**Pseudomonas putida dauA (Catabolic D-arginine dehydrogenase, FAD-dependent)**

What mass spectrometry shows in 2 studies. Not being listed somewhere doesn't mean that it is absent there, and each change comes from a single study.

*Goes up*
• p-coumarate added to D-alanine and L-malate vs D-alanine and L-malate alone, in engineered Pseudomonas putida KT2440 strain grown in M9 minimal medium: 9.1-fold (n=3)

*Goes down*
• L-malate added to D-alanine vs D-alanine alone, in engineered Pseudomonas putida KT2440 strain grown in M9 minimal medium: 12-fold (n=3)

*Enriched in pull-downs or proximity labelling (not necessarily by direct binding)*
• PQQ2 probe vs native PQQ, in Pseudomonas putida KT2440 cells labeled in situ and enriched on streptavidin: 2.1-fold (n=4)
• PQQ4 probe vs native PQQ, in Pseudomonas putida KT2440 cells labeled in situ and enriched on streptavidin: 2.1-fold (n=4)